**ACTN1 – Actinin alpha 1 in Equus caballus**

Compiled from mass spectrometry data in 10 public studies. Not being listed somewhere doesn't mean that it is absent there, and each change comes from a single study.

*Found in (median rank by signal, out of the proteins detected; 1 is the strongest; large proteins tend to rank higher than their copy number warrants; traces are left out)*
• endometrium — #230 of 2000 (1 study)
• uterine fluid — #120 of 360 (1 study)
• articular cartilage — #350 of 3000 (1 study)
• dental pulp — #200 of 880 (1 study)
• superficial digital flexor tendon — #480 of 4600 (1 study)
• deep digital flexor tendon — #480 of 3900 (1 study)
• common digital extensor tendon — #480 of 3800 (1 study)
• right atrium — #520 of 3900 (2 studies, 510 to 520)
• right ventricle — #580 of 4600 (1 study)
• myofibroblasts — #500 of 3200 (1 study)
• synovial fluid — #250 of 670 (1 study)
• yolk sac fluid — #310 of 660 (1 study)
• left atrium — #690 of 3100 (3 studies, 520 to 1400)
• left ventricle — #830 of 3600 (2 studies, 650 to 1000)

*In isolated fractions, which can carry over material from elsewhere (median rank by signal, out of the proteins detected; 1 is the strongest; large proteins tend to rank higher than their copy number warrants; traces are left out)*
• endometrial mesenchymal stem cells, culture medium — #47 of 230 (1 study)
• myofibroblasts, culture medium — #150 of 610 (1 study)